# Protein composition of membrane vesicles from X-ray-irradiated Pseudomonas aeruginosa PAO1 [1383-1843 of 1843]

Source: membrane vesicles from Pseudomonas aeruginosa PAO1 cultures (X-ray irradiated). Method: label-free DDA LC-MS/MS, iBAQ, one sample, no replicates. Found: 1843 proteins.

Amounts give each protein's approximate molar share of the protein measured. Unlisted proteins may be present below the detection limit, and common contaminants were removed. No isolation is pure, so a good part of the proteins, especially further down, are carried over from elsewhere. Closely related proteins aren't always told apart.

rank	gene	description	amount (ppm)
1383	fgtA	Flagellar glycosyl transferase, FgtA	20
1384	PA5071	Ribosomal RNA small subunit methyltransferase E	20
1385	pncB2	Nicotinate phosphoribosyltransferase 2	20
1386	lap	Aminopeptidase	20
1387	adk	Adenylate kinase	20
1388	PA3286	Beta-ketodecanoyl-[acyl-carrier-protein] synthase	20
1389	PA4792	GP-PDE domain-containing protein	20
1390	PA3268	Probable TonB-dependent receptor	20
1391	PA0659	DUF805 domain-containing protein	20
1392	mfd	Transcription-repair-coupling factor	20
1393	aat	Leucyl/phenylalanyl-tRNA--protein transferase	20
1394	mreC	Cell shape-determining protein MreC	20
1395	PA1377	N-acetyltransferase domain-containing protein	20
1396	amgR	DNA-binding dual transcriptional regulator OmpR	20
1397	PA2525	Probable outer membrane protein	20
1398	PA2854	L,D-TPase catalytic domain-containing protein	20
1399	pilT	Type IV pilus retractation ATPase PilT	20
1400	PA0536	TPM domain-containing protein	20
1401	wspB	CheW-like domain-containing protein	20
1402	PA3849	Nucleoid-associated protein PA3849	19
1403	PA3944	Acetyltransferase PA3944	19
1404	PA0784	Probable transcriptional regulator	19
1405	PA3599	Probable transcriptional regulator	19
1406	PA1137	Probable oxidoreductase	19
1407	PA1881	Probable oxidoreductase	19
1408	hprA	Glycerate dehydrogenase	19
1409	PA4683	Uncharacterized protein	19
1410	PA2321	Gluconokinase	19
1411	murE	UDP-N-acetylmuramoyl-L-alanyl-D-glutamate--2,6-diaminopimelate ligase	19
1412	PA3070	MoxR family ATPase	19
1413	PA2831	Peptidase M14 domain-containing protein	19
1414	rpoN	RNA polymerase sigma-54 factor	19
1415	PA3787	M23 family metallopeptidase	19
1416	uraA	Uracil permease	19
1417	PA3353	Pilus assembly protein PilZ	19
1418	PA3226	Probable hydrolase	19
1419	PA0328	Autotransporter domain-containing protein	19
1420	PA2959	Uncharacterized protein	19
1421	dctD	C4-dicarboxylate transport transcriptional regulatory protein DctD	19
1422	sseA	Probable 3-mercaptopyruvate sulfurtransferase	19
1423	PA5048	Probable nuclease	19
1424	PA3423	Probable transcriptional regulator	19
1425	PA5198	Murein tetrapeptide carboxypeptidase	19
1426	nhaB	Na(+)/H(+) antiporter NhaB	19
1427	PA1526	Probable transcriptional regulator	18
1428	PA3727	phospholipase D	18
1429	PA2921	Probable transcriptional regulator	18
1430	PA4035	FecR protein domain-containing protein	18
1431	PA0624	Phage tail assembly protein	18
1432	PA0071	Sulfatase-modifying factor enzyme-like domain-containing protein	18
1433	PA3256	Probable oxidoreductase	18
1434	dgt	Probable deoxyguanosinetriphosphate triphosphohydrolase	18
1435	PA5210	Probable secretion pathway ATPase	18
1436	PA4966	Phytase-like domain-containing protein	18
1437	wbpM	Nucleotide sugar epimerase/dehydratase WbpM	18
1438	leuC	3-isopropylmalate dehydratase large subunit	18
1439	hcnB	Hydrogen cyanide synthase subunit HcnB	18
1440	PA4880	Probable bacterioferritin	18
1441	bdhA	3-hydroxybutyrate dehydrogenase	18
1442	hmp	Flavohemoprotein	18
1443	PA1061	L-cysteine desulfhydrase Cds1	18
1444	PA3672	Probable ATP-binding component of ABC transporter	18
1445	hemC	Porphobilinogen deaminase	18
1446	PA4686	Chromosome partitioning protein ParA	18
1447	rpe	Ribulose-phosphate 3-epimerase	18
1448	lpd3	Dihydrolipoyl dehydrogenase 3	18
1449	PA0371	Insulinase family protein	18
1450	tlpQ	Methyl-accepting chemotaxis protein TlpQ	18
1451	PA2407	Probable adhesion protein	18
1452	mvfR	Multiple virulence factor regulator MvfR	18
1453	rpmF	Large ribosomal subunit protein bL32	17
1454	PA5281	Probable hydrolase	17
1455	narX	Sensor protein	17
1456	smc	Chromosome partition protein Smc	17
1457	PA1654	Probable aminotransferase	17
1458	PA3728	AAA family ATPase	17
1459	PA5252	Probable ATP-binding component of ABC transporter	17
1460	poxA	Uncharacterized protein	17
1461	PA4645	Probable purine/pyrimidine phosphoribosyl transferase	17
1462	PA0011	Probable 2-OH-lauroyltransferase	17
1463	gltB	Glutamate synthase large chain	17
1464	PA0164	Probable gamma-glutamyltranspeptidase	17
1465	chpB	Probable methylesterase	17
1466	PA3922	Uncharacterized protein PA3922	17
1467	PA0361	Probable gamma-glutamyltranspeptidase	17
1468	PA3891	Probable ATP-binding component of ABC transporter	17
1469	tssF1	Type VI secretion system component TssF1	17
1470	pslL	Acyltransferase 3 domain-containing protein	16
1471	ubiB	Probable protein kinase UbiB	16
1472	PA3285	Probable sigma-70 factor, ECF subfamily	16
1473	PA3965	Probable transcriptional regulator	16
1474	tssM1	Type VI secretion system component TssM1	16
1475	PA2844	Winged helix-turn-helix domain-containing protein	16
1476	hisA	1-(5-phosphoribosyl)-5-[(5-phosphoribosylamino)methylideneamino] imidazole-4-carboxamide isomerase	16
1477	PA0853	Probable oxidoreductase	16
1478	mcpN	Methyl-accepting chemotaxis protein McpN	16
1479	fruA	Phosphotransferase system transporter fructose-specific IIBC component, FruA	16
1480	cobL	Precorrin-6Y C(5,15)-methyltransferase [decarboxylating]	16
1481	rluA	Pseudouridine synthase RluA	16
1482	PA2575	Nitroreductase domain-containing protein	16
1483	PA4991	Probable FAD-dependent oxidoreductase PA4991	16
1484	atuR	Putative repressor of atu genes	16
1485	PA4400	Probable pyrophosphohydrolase	16
1486	gltP	Probable proton/glutamate-aspartate symporter	16
1487	ureC	Urease subunit alpha	16
1488	ung	Uracil-DNA glycosylase	16
1489	PA1602	Probable oxidoreductase	16
1490	aroB	3-dehydroquinate synthase	16
1491	PA4843	Probable two-component response regulator	16
1492	PA4373	DUF1513 domain-containing protein	16
1493	PA0351	Phosphoesterase	16
1494	PA5498	Probable adhesin	15
1495	PA3067	Probable transcriptional regulator	15
1496	recQ	ATP-dependent DNA helicase RecQ	15
1497	moaA2	GTP 3',8-cyclase 2	15
1498	alr	Alanine racemase, biosynthetic	15
1499	PA0981	Uncharacterized protein	15
1500	ruvB	Holliday junction branch migration complex subunit RuvB	15
1501	PA4604	CobW C-terminal domain-containing protein	15
1502	dinG	ATP-dependent DNA helicase DinG	15
1503	PA4424	UPF0102 protein PA4424	15
1504	murD	UDP-N-acetylmuramoylalanine--D-glutamate ligase	15
1505	pvdJ	PvdJ	15
1506	gntR	HTH-type transcriptional regulator GntR	15
1507	PA1429	Probable cation-transporting P-type ATPase	15
1508	PA5133	M23ase beta-sheet core domain-containing protein	15
1509	wspA	Probable chemotaxis transducer	15
1510	PA4631	NAD-dependent epimerase/dehydratase domain-containing protein	15
1511	PA2993	FAD:protein FMN transferase	15
1512	ftsX	Cell division protein FtsX	15
1513	PA1225	Probable NAD(P)H dehydrogenase	15
1514	coaX	Type III pantothenate kinase	15
1515	PA0312	Uncharacterized protein	15
1516	PA4583	3'-phosphate/5'-hydroxy nucleic acid ligase	15
1517	pilD	Prepilin leader peptidase/N-methyltransferase	15
1518	pslF	PslF	15
1519	fptA	Fe(3+)-pyochelin receptor	14
1520	moaA1	GTP 3',8-cyclase 1	14
1521	PA5047	Peptidase M48 domain-containing protein	14
1522	lpxH	UDP-2,3-diacylglucosamine hydrolase	14
1523	cbiD	Cobalt-precorrin-5B C(1)-methyltransferase	14
1524	pctA	Methyl-accepting chemotaxis protein PctA	14
1525	cobC	Threonine-phosphate decarboxylase	14
1526	brlR	Transcriptional regulator BrlR	14
1527	pctB	Methyl-accepting chemotaxis protein PctB	14
1528	ispH	4-hydroxy-3-methylbut-2-enyl diphosphate reductase	14
1529	PA1285	Probable transcriptional regulator	14
1530	PA0919	Bacterial virulence domain-containing protein	14
1531	PA3848	C4-dicarboxylate ABC transporter substrate-binding protein	14
1532	leuA	2-isopropylmalate synthase	14
1533	PA5437	Probable transcriptional regulator	14
1534	PA1791	Band 7 domain-containing protein	14
1535	selB	Selenocysteine-specific elongation factor	14
1536	hemA	Glutamyl-tRNA reductase	14
1537	PA5136	Exo-alpha-sialidase	14
1538	PA4361	Probable oxidoreductase	14
1539	PA2540	Bifunctional alpha/beta hydrolase/class I SAM-dependent methyltransferase	14
1540	PA3712	Tellurite resistance TerB family protein	14
1541	PA0716	AAA+ ATPase domain-containing protein	14
1542	prpD	Propionate catabolic protein PrpD	14
1543	fliA	RNA polymerase sigma factor FliA	14
1544	PA0571	DNA mimic protein DMP19 C-terminal domain-containing protein	14
1545	PA5022	Mechanosensitive channel MscK	14
1546	PA5456	Glycosyltransferase	14
1547	PA3565	Probable transcriptional regulator	13
1548	PA2044	Cysteine protease	13
1549	PA2289	TonB-dependent receptor	13
1550	purK	N5-carboxyaminoimidazole ribonucleotide synthase	13
1551	PA3740	Bacteriophage N4 adsorption protein B	13
1552	PA5002	Uncharacterized protein	13
1553	PA0157	Probable Resistance-Nodulation-Cell Division (RND) efflux membrane fusion protein	13
1554	pilY1	Type IV pilus biogenesis factor PilY1	13
1555	PA3128	Probable short-chain dehydrogenase	13
1556	PA1088	Methyltransferase domain-containing protein	13
1557	trpI	HTH-type transcriptional regulator TrpI	13
1558	PA1484	Probable transcriptional regulator	13
1559	PA3131	Probable aldolase	13
1560	aguB	N-carbamoylputrescine amidohydrolase	13
1561	PA1565	Probable oxidoreductase	13
1562	PA3460	Probable acetyltransferase	13
1563	PA3230	N-acetyltransferase	13
1564	kynB	Kynurenine formamidase	13
1565	PA5309	Probable oxidoreductase	13
1566	PA3277	Probable short-chain dehydrogenase	13
1567	xcpQ	Secretin XcpQ	13
1568	pchR	Regulatory protein PchR	13
1569	PA3696	TIGR00266 family protein	13
1570	PA0906	Probable transcriptional regulator	12
1571	PA4286	BPL/LPL catalytic domain-containing protein	12
1572	holA	DNA polymerase III, delta subunit	12
1573	pdxH	Pyridoxine/pyridoxamine 5'-phosphate oxidase	12
1574	PA4328	UspA domain-containing protein	12
1575	PA5317	Probable binding protein component of ABC dipeptide transporter	12
1576	rsmI	Ribosomal RNA small subunit methyltransferase I	12
1577	fdhE	Protein FdhE homolog	12
1578	lpdV	Dihydrolipoyl dehydrogenase	12
1579	PA3321	Probable transcriptional regulator	12
1580	spuI	Probable glutamine synthetase	12
1581	xerD	Tyrosine recombinase XerD	12
1582	PA1649	Probable short-chain dehydrogenase	12
1583	PA3093	CN hydrolase domain-containing protein	12
1584	PA2121	Probable transcriptional regulator	12
1585	rpiA	Ribose-5-phosphate isomerase A	12
1586	nagZ	Beta-hexosaminidase	12
1587	xthA	Exodeoxyribonuclease III	12
1588	PA4308	AAA+ ATPase domain-containing protein	12
1589	PA5208	TIGR00153 family protein	12
1590	dxr	1-deoxy-D-xylulose 5-phosphate reductoisomerase	12
1591	PA2986	Lipoprotein-releasing ABC transporter permease subunit	12
1592	PA3123	RidA family protein	12
1593	PA2197	Enoyl reductase (ER) domain-containing protein	12
1594	PA0547	Probable transcriptional regulator	12
1595	trpC	Indole-3-glycerol phosphate synthase	12
1596	dgcP	Diguanylate cyclase DgcP	12
1597	motB	Chemotaxis protein MotB	11
1598	PA5378	ABC-type glycine betaine transport system substrate-binding domain-containing protein	11
1599	PA3066	Isochorismatase-like domain-containing protein	11
1600	PA1807	Probable ATP-binding component of ABC transporter	11
1601	PA2329	Probable ATP-binding component of ABC transporter	11
1602	str	Streptomycin 3-phosphotransferase	11
1603	PA3461	Osmoprotectant NAGGN system M42 family peptidase	11
1604	ogt	Methylated-DNA--protein-cysteine methyltransferase	11
1605	PA4434	Probable oxidoreductase	11
1606	PA4679	Protein TonB	11
1607	PA3402	Multidrug resistance protein MdtA-like barrel-sandwich hybrid domain-containing protein	11
1608	PA5177	Probable hydrolase	11
1609	PA2918	Probable short-chain dehydrogenase	11
1610	PA1944	ATP-grasp domain-containing protein	11
1611	PA5329	Thioesterase domain-containing protein	10
1612	PA3038	Probable porin	10
1613	fadH1	2,4-dienoyl-CoA reductase FadH1	10
1614	pbpG	D-alanyl-D-alanine endopeptidase	10
1615	PA3498	Probable oxidoreductase	10
1616	PA2660	Patatin-like phospholipase family protein	10
1617	PA2650	Methyltransferase type 11 domain-containing protein	10
1618	PA3127	Bleomycin resistance protein	10
1619	PA5545	C4-dicarboxylate ABC transporter	10
1620	PA3618	CinA C-terminal domain-containing protein	10
1621	PA4785	Probable acyl-CoA thiolase	10
1622	PA3845	Probable transcriptional regulator	10
1623	moeA2	Molybdopterin molybdenumtransferase	10
1624	PA2829	Uncharacterized protein	10
1625	PA5270	Solute-binding protein family 3/N-terminal domain-containing protein	10
1626	PA1749	N-acetyltransferase domain-containing protein	10
1627	recJ	Single-stranded-DNA-specific exonuclease RecJ	9.9
1628	PA0502	Probable biotin biosynthesis protein bioH	9.8
1629	PA1328	Probable transcriptional regulator	9.8
1630	PA3052	Uncharacterized protein	9.8
1631	PA5217	Probable binding protein component of ABC iron transporter PA5217	9.8
1632	recF	DNA replication and repair protein RecF	9.8
1633	PA1789	UspA domain-containing protein	9.7
1634	PA4490	Uncharacterized protein PA4490	9.7
1635	PA2988	Lipoprotein-releasing ABC transporter permease subunit	9.7
1636	kefB	Glutathione-regulated potassium-efflux system protein KefB	9.7
1637	PA4021	Probable transcriptional regulator	9.5
1638	usg	USG-1 protein homolog	9.4
1639	PA4179	Probable porin	9.4
1640	lpxK	Tetraacyldisaccharide 4'-kinase	9.4
1641	PA5149	Oxidoreductase	9.3
1642	PA0295	Probable periplasmic polyamine binding protein	9.3
1643	PA3228	Probable ATP-binding/permease fusion ABC transporter	9.3
1644	PA0115	Protein ElaA	9.3
1645	retS	RetS (Regulator of Exopolysaccharide and Type III Secretion)	9.2
1646	lpxB	Lipid-A-disaccharide synthase	9.1
1647	PA1235	Probable transcriptional regulator	9.1
1648	plsB	Glycerol-3-phosphate acyltransferase	9.1
1649	opdO	Pyroglutatmate porin OpdO	9.1
1650	PA0602	Probable binding protein component of ABC transporter	9.1
1651	queA	S-adenosylmethionine:tRNA ribosyltransferase-isomerase	9
1652	sbcB	Exodeoxyribonuclease I	8.9
1653	quiP	Acyl-homoserine lactone acylase QuiP	8.9
1654	impA	Immunomodulating metalloprotease	8.9
1655	PA2550	Probable acyl-CoA dehydrogenase	8.9
1656	PA5376	Probable ATP-binding component of ABC transporter	8.9
1657	PA5139	Solute-binding protein family 3/N-terminal domain-containing protein	8.9
1658	PA0123	Probable transcriptional regulator	8.8
1659	amgS	histidine kinase	8.8
1660	PA5231	Probable ATP-binding/permease fusion ABC transporter	8.8
1661	PA5471	3'-phosphate/5'-hydroxy nucleic acid ligase	8.7
1662	PA3896	Probable 2-hydroxyacid dehydrogenase	8.6
1663	PA5152	Probable ATP-binding component of ABC transporter	8.5
1664	PA2567	Cyclic di-GMP phosphodiesterase PA2567	8.4
1665	kdsB	3-deoxy-manno-octulosonate cytidylyltransferase	8.4
1666	xcpY	Type II secretion system protein L	8.4
1667	ppiA	Peptidyl-prolyl cis-trans isomerase A	8.4
1668	PA2126	ParB-like N-terminal domain-containing protein	8.4
1669	PA0078	OmpA-like domain-containing protein	8.3
1670	PA0468	Virginiamycin B lyase	8.3
1671	PA0534	FAD dependent oxidoreductase domain-containing protein	8.3
1672	PA4769	Probable transcriptional regulator	8.2
1673	fruI	Phosphotransferase system transporter enzyme I, FruI	8.2
1674	PA2100	Probable transcriptional regulator	8.2
1675	PA5176	Nudix hydrolase domain-containing protein	8.2
1676	maiA	Maleylacetoacetate isomerase	8
1677	mucB	Sigma factor AlgU regulatory protein MucB	8
1678	roxS	histidine kinase	8
1679	PA2345	FAD/NAD(P)-binding domain-containing protein	7.9
1680	cmoB	tRNA U34 carboxymethyltransferase	7.9
1681	PA2834	Probable transcriptional regulator	7.9
1682	PA5464	Uncharacterized protein	7.8
1683	PA0629	Glycoside hydrolase family 19 protein	7.7
1684	PA4017	Oxidoreductase	7.7
1685	PA0549	Uncharacterized protein	7.7
1686	PA1549	Probable cation-transporting P-type ATPase	7.7
1687	PA1941	Cytochrome c domain-containing protein	7.7
1688	PA4914	Probable transcriptional regulator	7.6
1689	PA2911	Probable TonB-dependent receptor	7.6
1690	ligA	DNA ligase	7.5
1691	PA1064	Lipoprotein	7.5
1692	PA5113	DUF3999 domain-containing protein	7.4
1693	fimX	FimX	7.4
1694	argP	HTH-type transcriptional regulator ArgP	7.4
1695	PA0207	Probable transcriptional regulator	7.4
1696	pdxA	4-hydroxythreonine-4-phosphate dehydrogenase	7.4
1697	PA4579	Uncharacterized protein	7.4
1698	narK2	Nitrite extrusion protein 2	7.3
1699	PA2955	DUF4823 domain-containing protein	7.3
1700	anvM	Anaerobic and virulence modulator AnvM	7.2
1701	PA4015	MaoC-like domain-containing protein	7.2
1702	nosF	NosF protein	7.2
1703	PA3054	Peptidase M14 domain-containing protein	7.1
1704	PA1872	Peptidase	7
1705	cyaA	Adenylate cyclase	7
1706	waaA	3-deoxy-D-manno-octulosonic acid transferase	7
1707	PA0787	ATPase AAA-type core domain-containing protein	7
1708	wbpJ	Probable glycosyl transferase WbpJ	7
1709	recD	RecBCD enzyme subunit RecD	7
1710	pcaB	3-carboxy-cis,cis-muconate cycloisomerase	6.9
1711	PA0558	Methyltransferase type 11 domain-containing protein	6.9
1712	queG	Epoxyqueuosine reductase	6.9
1713	PA4458	3-deoxy-D-manno-octulosonate 8-phosphate phosphatase KdsC	6.9
1714	tssA1	Type VI secretion system component TssA1	6.9
1715	ampR	HTH-type transcriptional activator AmpR	6.8
1716	PA3804	HTH cro/C1-type domain-containing protein	6.8
1717	ntrC	DNA-binding transcriptional regulator NtrC	6.7
1718	pqsH	2-heptyl-3-hydroxy-4(1H)-quinolone synthase	6.6
1719	PA2552	Probable acyl-CoA dehydrogenase	6.6
1720	PA4163	Amidase domain-containing protein	6.6
1721	PA2529	TldD/PmbA family protein	6.5
1722	xseA	Exodeoxyribonuclease 7 large subunit	6.5
1723	PA3427	Probable short-chain dehydrogenase	6.4
1724	ftsK	DNA translocase FtsK	6.3
1725	PA0639	NlpC/P60 domain-containing protein	6.3
1726	PA3961	Probable ATP-dependent helicase	6.3
1727	PA2123	Probable transcriptional regulator	6.3
1728	PA0601	Probable two-component response regulator	6.3
1729	PA3269	Probable transcriptional regulator	6.3
1730	PA0746	Probable acyl-CoA dehydrogenase	6.3
1731	PA0118	2-hydroxychromene-2-carboxylate isomerase	6.3
1732	PA1027	Probable aldehyde dehydrogenase	6.3
1733	glnE	Bifunctional glutamine synthetase adenylyltransferase/adenylyl-removing enzyme	6.2
1734	nmoR	HTH-type transcriptional regulator NmoR	6.2
1735	PA5248	Cytochrome c domain-containing protein	6.2
1736	secB	Protein-export protein SecB	6.2
1737	PA2032	Probable transcriptional regulator	6.1
1738	PA1624	Uncharacterized protein PA1624	6.1
1739	ppkA	Serine/threonine protein kinase PpkA	6
1740	PA3690	Probable metal-transporting P-type ATPase	6
1741	PA2815	Probable acyl-CoA dehydrogenase	6
1742	fumC2	Fumarate hydratase class II 2	5.8
1743	csd	Probable cysteine desulfurase	5.8
1744	PA4185	Probable transcriptional regulator	5.8
1745	pqsC	2-heptyl-4(1H)-quinolone synthase subunit PqsC	5.8
1746	PA5138	Solute-binding protein family 3/N-terminal domain-containing protein	5.7
1747	algB	Alginate biosynthesis transcriptional regulatory protein AlgB	5.6
1748	PA4536	MOSC domain-containing protein	5.6
1749	recC	RecBCD enzyme subunit RecC	5.5
1750	purT	Formate-dependent phosphoribosylglycinamide formyltransferase	5.4
1751	PA0305	Penicillin acylase family protein	5.4
1752	PA3683	DUF72 domain-containing protein	5.3
1753	cysB	Transcriptional regulator CysB	5.3
1754	mcpK	Methyl-accepting chemotaxis protein McpK	5.3
1755	rnfC	Ion-translocating oxidoreductase complex subunit C	5.3
1756	ambE	AMB antimetabolite synthetase AmbE	5.2
1757	PA0508	Probable acyl-CoA dehydrogenase	5.2
1758	cysP	Thiosulfate-binding protein	5.2
1759	PA4633	Probable chemotaxis transducer	5.1
1760	PA0545	FAD-binding FR-type domain-containing protein	5
1761	phr	Deoxyribodipyrimidine photolyase	5
1762	PA3312	Probable 3-hydroxyisobutyrate dehydrogenase	5
1763	PA0368	AB hydrolase-1 domain-containing protein	5
1764	piuC	PKHD-type hydroxylase PiuC	5
1765	PA0747	Probable aldehyde dehydrogenase	5
1766	PA2378	Probable aldehyde dehydrogenase	5
1767	PA4955	HDOD domain-containing protein	4.9
1768	ndh	NADH dehydrogenase	4.9
1769	PA3301	Serine aminopeptidase S33 domain-containing protein	4.9
1770	ahpF	Alkyl hydroperoxide reductase subunit F	4.7
1771	PA0156	Probable Resistance-Nodulation-Cell Division (RND) efflux membrane fusion protein	4.7
1772	arnD	Probable 4-deoxy-4-formamido-L-arabinose-phosphoundecaprenol deformylase ArnD	4.7
1773	nuoL	NADH-quinone oxidoreductase subunit L	4.7
1774	PA0469	PPM-type phosphatase domain-containing protein	4.7
1775	cysA	Sulfate/thiosulfate import ATP-binding protein CysA	4.6
1776	cobB	Hydrogenobyrinate a,c-diamide synthase	4.5
1777	PA5422	Putative glucose-6-phosphate 1-epimerase	4.5
1778	ppgL	Periplasmic gluconolactonase, PpgL	4.5
1779	gpsA	Glycerol-3-phosphate dehydrogenase [NAD(P)+]	4.5
1780	hpcC	5-carboxy-2-hydroxymuconate semialdehyde dehydrogenase	4.4
1781	PA2481	Cytochrome c domain-containing protein	4.4
1782	pilW	Type 4 fimbrial biogenesis protein PilW	4.4
1783	PA0657	Probable ATPase	4.4
1784	PA5484	Probable two-component sensor	4.3
1785	PA3526	Probable outer membrane protein	4.3
1786	PA1047	Probable esterase	4.2
1787	priA	Primosomal protein N	4.2
1788	PA3908	Immunity protein 52 domain-containing protein	4.2
1789	PA3469	Bacterial bifunctional deaminase-reductase C-terminal domain-containing protein	4.2
1790	fliF	Flagellar M-ring protein	4.1
1791	PA3660	Probable sodium/hydrogen antiporter	4.1
1792	PA4498	Probable metallopeptidase	4.1
1793	PA1304	Probable oligopeptidase	4
1794	hutC	Histidine utilization repressor	4
1795	PA4476	YhdP central domain-containing protein	3.9
1796	trpE	Anthranilate synthase component 1	3.9
1797	PA2527	Probable Resistance-Nodulation-Cell Division (RND) efflux transporter	3.9
1798	PA3190	Probable binding protein component of ABC sugar transporter	3.9
1799	aceK	Isocitrate dehydrogenase kinase/phosphatase	3.8
1800	phaC1	Poly(3-hydroxyalkanoic acid) synthase 1	3.8
1801	trmA	tRNA/tmRNA (uracil-C(5))-methyltransferase	3.7
1802	tse5	Toxin protein Tse5	3.6
1803	PA1417	Probable decarboxylase	3.6
1804	PA4582	Band 7 domain-containing protein	3.6
1805	recN	DNA repair protein RecN	3.5
1806	PA4290	Probable chemotaxis transducer	3.3
1807	bfiS	histidine kinase	3.2
1808	PA0267	Response regulator	3
1809	PA3327	Probable non-ribosomal peptide synthetase	3
1810	parS	Two-component sensor, ParS	3
1811	nadA	Quinolinate synthase	3
1812	cysH	Adenosine 5'-phosphosulfate reductase	3
1813	PA3003	Peptidoglycan-binding protein CsiV	2.9
1814	PA0462	Retropepsin-like aspartic endopeptidase domain-containing protein	2.9
1815	mnmE	tRNA modification GTPase MnmE	2.8
1816	glnD	Bifunctional uridylyltransferase/uridylyl-removing enzyme	2.8
1817	PA2332	Probable transcriptional regulator	2.8
1818	mmsA	Methylmalonate-semialdehyde dehydrogenase [acylating]	2.7
1819	PA4321	DUF4350 domain-containing protein	2.6
1820	PA4488	DUF2300 domain-containing protein	2.6
1821	PA0840	Probable oxidoreductase	2.3
1822	metH	Methionine synthase	2.3
1823	phuT	Heme-transport protein, PhuT	2.3
1824	PA1487	Probable carbohydrate kinase	2.2
1825	PA3459	Probable glutamine amidotransferase	2.2
1826	mcpB	Methyl-accepting chemotaxis protein McpB	2.2
1827	PA1182	Probable transcriptional regulator	2.2
1828	gacS	Histidine kinase	2.1
1829	PA0041	Probable hemagglutinin	2
1830	PA2956	Radical SAM core domain-containing protein	1.9
1831	PA1737	Probable 3-hydroxyacyl-CoA dehydrogenase	1.9
1832	xdhB	Xanthine dehydrogenase	1.9
1833	PA5457	Class I SAM-dependent methyltransferase	1.9
1834	PA0172	HAMP domain-containing protein	1.8
1835	PA1184	Probable transcriptional regulator	1.8
1836	PA2555	Probable AMP-binding enzyme	1.7
1837	polB	DNA polymerase	1.7
1838	PA1433	EAL domain-containing protein	1.6
1839	hutU	Urocanate hydratase	1.6
1840	pstC	Membrane protein component of ABC phosphate transporter	1.2
1841	PA1608	Probable chemotaxis transducer	0.92
1842	PA5488	Endonuclease/exonuclease/phosphatase domain-containing protein	0.9
1843	chpA	Component of chemotactic signal transduction system	0.77